TGGT1_292280 SAG-related sequence SRS36D, Toxoplasma gondii

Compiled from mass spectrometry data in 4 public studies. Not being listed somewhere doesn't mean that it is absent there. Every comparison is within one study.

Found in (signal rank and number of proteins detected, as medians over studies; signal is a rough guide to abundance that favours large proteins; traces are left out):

cultured cells	no. 1100 of 2600 (1 study)
tachyzoites	no. 1900 of 4800 (2 studies, 830 to 2900)

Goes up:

1% oxygen vs 21% oxygen, in parasites with RNA-binding-deficient TgPRO mutant — Toxoplasma gondii tachyzoites (RH dKU80 background) complemented with TgPRO, grown in human fibroblasts and isolated — 1.4× (n=3)